Title: A0A804Q8W4 (glutaredoxin-dependent peroxiredoxin) in Zea mays

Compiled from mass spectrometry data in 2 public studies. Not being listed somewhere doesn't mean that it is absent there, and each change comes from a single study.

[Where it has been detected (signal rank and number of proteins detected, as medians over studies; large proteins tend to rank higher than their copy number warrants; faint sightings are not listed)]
  leaf — rank 720 of 1200 (1 study)

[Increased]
  leaves of popcorn maize seedlings of the osmotic-tolerant inbred line 1824-2; PEG osmotic stress vs control in tolerant line: quantified only in Tolerant PEG (n=3)

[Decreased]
  leaves of popcorn inbred line P2 (high nitrogen use efficiency) at V6 stage; low nitrogen (10% N) vs high nitrogen (100% N): quantified only in P2 high N (n=3)